Uncharacterized protein (5567111), Aedes aegypti

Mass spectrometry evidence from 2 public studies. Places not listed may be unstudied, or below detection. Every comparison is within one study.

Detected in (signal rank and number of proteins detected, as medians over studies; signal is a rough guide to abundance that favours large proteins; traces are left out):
testis (Aedes aegypti with Wolbachia pipientis) | rank 440 of 2400 (1 study)
Aag-2 cells | rank 400 of 1400 (1 study)
Aag-2 cells (Aedes aegypti with Chikungunya virus) | rank 400 of 1300 (1 study)

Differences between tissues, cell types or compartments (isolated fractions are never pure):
Aedes aegypti; early embryo vs testis: 17× lower (n=3)